## Trypanosoma cruzi C4B63_4g177 AAA+ ATPase domain-containing protein [A0A2V2VYV6]

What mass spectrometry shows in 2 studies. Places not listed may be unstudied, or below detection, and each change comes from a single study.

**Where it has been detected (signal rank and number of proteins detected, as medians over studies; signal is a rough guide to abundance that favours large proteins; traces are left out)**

• cultured cells (Trypanosoma cruzi with Rattus norvegicus) | #480 of 3100 (1 study)
• cultured cells | #520 of 3200 (1 study)
• trypomastigotes | #1500 of 2300 (1 study)

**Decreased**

• cell-derived trypomastigotes vs epimastigotes [Trypanosoma cruzi Sylvio X10 cell culture-derived trypomastigotes from infected H9-C2 cardiomyocyte cultures vs Trypanosoma cruzi Sylvio X10 epimastigotes from axenic culture]: 1.7-fold (n=4)